**SKG3 (Protein SKG3), Saccharomyces cerevisiae**

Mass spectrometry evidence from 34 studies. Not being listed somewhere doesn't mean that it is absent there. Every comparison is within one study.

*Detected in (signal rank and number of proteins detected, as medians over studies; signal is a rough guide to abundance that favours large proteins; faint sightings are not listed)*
- cultured cells  #2000 of 3800 (26 studies, middle half 1700 to 2400)

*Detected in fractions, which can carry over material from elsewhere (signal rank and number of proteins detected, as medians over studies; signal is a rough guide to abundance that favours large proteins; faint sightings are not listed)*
- cultured cells, crude membranes  #700 of 3500 (1 study)

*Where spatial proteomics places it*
- plasma membrane  yeast cells

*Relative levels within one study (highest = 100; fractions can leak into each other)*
- fractions of cultured cells: crude membranes 100, whole 60, ER membranes, Rtn1 immunoisolation 50, carbonate-washed membranes 49

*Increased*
- tunicamycin (4 h) vs untreated — wild-type Saccharomyces cerevisiae cells grown in SCD medium — 1.9-fold (n=4)
- tunicamycin (4 h) vs untreated, in rpn4 deletion cells — wild-type Saccharomyces cerevisiae cells grown in SCD medium — 2.2-fold (n=4)
- 8 mM DTT (2 h) vs untreated — whole-cell homogenate of Saccharomyces cerevisiae (strain SSY122) cells grown in SCD medium — 2.6-fold (n=3)

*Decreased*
- atg13 pho81 double deletion vs wild type, both under phosphate starvation — Saccharomyces cerevisiae W303-derived yeast cells — 1.8-fold (n=3)
- desiccated and rehydrated soluble fraction vs total lysate — clarified lysate of Saccharomyces cerevisiae BY4742 cells from log-phase culture — 1.5-fold (n=3)

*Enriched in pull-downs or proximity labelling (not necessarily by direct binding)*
- DestniID-Odc1 proximity labeling vs empty-vector control — streptavidin pull-downs of desthiobiotin-labeled proteins from Saccharomyces cerevisiae cells — quantified only in DestniID-Odc1 (n=3)

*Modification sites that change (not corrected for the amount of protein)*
- S10 phosphorylation (Q06315): starvation vs exponential growth — Saccharomyces cerevisiae BY4741 cells — quantified only in Exponential (n=2)
- S27 phosphorylation (Q06315): 8 days of starvation vs exponential growth, both untreated — Saccharomyces cerevisiae cells grown in SD medium — 4.4-fold lower (n=3)
- S27 phosphorylation (Q06315): nitrogen starvation vs exponential growth, wild type — Saccharomyces cerevisiae wild-type cells grown in synthetic dextrose complete medium — 2.8-fold lower (n=6)
- S27 and/or S31 phosphorylation (Q06315): starvation vs exponential growth — Saccharomyces cerevisiae BY4741 cells — 3.9-fold lower (n=2)
- S31 phosphorylation (Q06315): 8 days of starvation vs exponential growth, both untreated — Saccharomyces cerevisiae cells grown in SD medium — 4.4-fold lower (n=3)
- S44 phosphorylation (Q06315): nitrogen starvation vs exponential growth, wild type — Saccharomyces cerevisiae wild-type cells grown in synthetic dextrose complete medium — 2.9-fold lower (n=6)
- S458 phosphorylation (Q06315): nitrogen starvation vs exponential growth, wild type — Saccharomyces cerevisiae wild-type cells grown in synthetic dextrose complete medium — 1.6-fold lower (n=6)
- S461 phosphorylation (Q06315): nitrogen starvation vs exponential growth, wild type — Saccharomyces cerevisiae wild-type cells grown in synthetic dextrose complete medium — 3.2-fold lower (n=6)
- S496 phosphorylation (Q06315): nitrogen starvation vs exponential growth, wild type — Saccharomyces cerevisiae wild-type cells grown in synthetic dextrose complete medium — 1.7-fold higher (n=6)
- S565 phosphorylation (Q06315): nitrogen starvation vs exponential growth, wild type — Saccharomyces cerevisiae wild-type cells grown in synthetic dextrose complete medium — 2.3-fold lower (n=6)
- S571 phosphorylation (Q06315): starvation vs exponential growth — Saccharomyces cerevisiae BY4741 cells — 1.9-fold higher (n=2)
- S592 phosphorylation (Q06315): starvation vs exponential growth — Saccharomyces cerevisiae BY4741 cells — 3.6-fold lower (n=2)
- S6 phosphorylation (Q06315): rim15 deletion vs wild type, both treated with rapamycin for 1 h — Saccharomyces cerevisiae cells grown in synthetic dextrose complete medium — 2-fold lower (n=3)
- S623 phosphorylation (Q06315): starvation vs exponential growth — Saccharomyces cerevisiae BY4741 cells — quantified only in Exponential (n=2)
- S633 phosphorylation (Q06315): starvation vs exponential growth — Saccharomyces cerevisiae BY4741 cells — 2.4-fold lower (n=2)
- S674 phosphorylation (Q06315): nitrogen starvation vs exponential growth, wild type — Saccharomyces cerevisiae wild-type cells grown in synthetic dextrose complete medium — 1.8-fold lower (n=6)
- S676 phosphorylation (Q06315): nitrogen starvation vs exponential growth, wild type — Saccharomyces cerevisiae wild-type cells grown in synthetic dextrose complete medium — 1.9-fold lower (n=6)
- S684 phosphorylation (Q06315): PKA inhibitor vs untreated, in exponential growth — Saccharomyces cerevisiae cells grown in SD medium — 3.6-fold lower (n=3)
- S684 phosphorylation (Q06315): 8 days of starvation vs exponential growth, both untreated — Saccharomyces cerevisiae cells grown in SD medium — 7.1-fold lower (n=3)
- S694 phosphorylation (Q06315): Ppz1 overexpression vs wild type, 240 min in galactose — Saccharomyces cerevisiae BY4741 and GAL1-PPZ1 strain cells grown on raffinose and shifted to galactose — 2.6-fold lower (n=4)
- S694 phosphorylation (Q06315): starvation vs exponential growth — Saccharomyces cerevisiae BY4741 cells — 17-fold lower (n=2)
- S701 phosphorylation (Q06315): nocodazole mitotic arrest (90 min) vs early S-phase (30 min) after release from G1 — W303 Saccharomyces cerevisiae cells synchronized in G1 with alpha factor and released — 1.5-fold higher (n=3)
- S701 phosphorylation (Q06315): starvation vs exponential growth — Saccharomyces cerevisiae BY4741 cells — 2.2-fold lower (n=2)
- S709 phosphorylation (Q06315): nocodazole mitotic arrest (90 min) vs early S-phase (30 min) after release from G1 — W303 Saccharomyces cerevisiae cells synchronized in G1 with alpha factor and released — 1.8-fold higher (n=3)
- S870 phosphorylation (Q06315): nitrogen starvation vs exponential growth, wild type — Saccharomyces cerevisiae wild-type cells grown in synthetic dextrose complete medium — 2.2-fold lower (n=6)
- S934 phosphorylation (Q06315): nitrogen starvation vs exponential growth, wild type — Saccharomyces cerevisiae wild-type cells grown in synthetic dextrose complete medium — 1.6-fold lower (n=6)
- S954 phosphorylation (Q06315): nitrogen starvation vs exponential growth, wild type — Saccharomyces cerevisiae wild-type cells grown in synthetic dextrose complete medium — 4.9-fold lower (n=6)
- S954 phosphorylation (Q06315): starvation vs exponential growth — Saccharomyces cerevisiae BY4741 cells — quantified only in Exponential (n=2)
- T578 phosphorylation (Q06315): heat shock vs exponential growth, both untreated — Saccharomyces cerevisiae cells grown in SD medium — quantified only in heat shock untreated (n=3)
- T599 phosphorylation (Q06315): rapamycin for 1 h vs untreated, in npr1 deletion cells — Saccharomyces cerevisiae cells grown in synthetic dextrose complete medium — 1.5-fold lower (n=3)
- T599 phosphorylation (Q06315): starvation vs exponential growth — Saccharomyces cerevisiae BY4741 cells — 1.7-fold lower (n=2)